Ig gamma-2C chain C region (P20762), Rattus norvegicus

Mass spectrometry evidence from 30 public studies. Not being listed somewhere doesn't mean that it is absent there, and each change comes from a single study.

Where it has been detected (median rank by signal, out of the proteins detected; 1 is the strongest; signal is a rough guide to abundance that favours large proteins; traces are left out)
- blood plasma — #59 of 230 (3 studies, 34 to 98)
- periodontal ligament — #88 of 190 (1 study)
- thymus — #570 of 3800 (1 study)
- urine — #480 of 1900 (1 study)
- intestinal fluid — #270 of 480 (1 study)
- cerebrospinal fluid — #310 of 480 (1 study)
- lung — #1200 of 5100 (3 studies, 1000 to 1400)
- submandibular gland — #1200 of 4700 (1 study)
- heart — #1200 of 4300 (8 studies, middle half 1100 to 1400)
- trigeminal ganglion — #1600 of 4800 (1 study)
- heart primordium — #2000 of 7200 (1 study)
- testis — #1500 of 2900 (3 studies, 1400 to 3400)
- skeletal muscle — #1600 of 3400 (1 study)
- heart left ventricle — #1600 of 3300 (3 studies, 830 to 2300)
- kidney — #2300 of 6200 (4 studies, 1400 to 4500)
- liver — #1800 of 3400 (4 studies, 1200 to 2300)
- primitive heart tube — #2800 of 7100 (1 study)
- neurointermediate lobe of pituitary — #3400 of 7000 (1 study)
- spinal cord — #3800 of 6200 (3 studies, 1700 to 4900)

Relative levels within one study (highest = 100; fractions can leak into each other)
- lung 100, skeletal muscle 46, kidney 26, testis 18

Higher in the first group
- lung tissue of rats; 3 h after oleic acid vs before treatment: 5.2-fold (n=3)
- lung tissue of rats; 6 h after oleic acid vs before treatment: 2.5-fold (n=3)
- spinal cord of adult Sprague-Dawley rats; cryoapplication spinal cord injury site vs intact (15 h): 6-fold (n=2)

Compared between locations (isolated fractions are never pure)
- Rattus norvegicus; kidney vs lung: 3-fold lower (n=8, technical repeats)
- Rattus norvegicus; lung vs kidney: 3.6-fold higher (n=4)
- Rattus norvegicus; leg muscle vs kidney: 1.9-fold higher (n=4)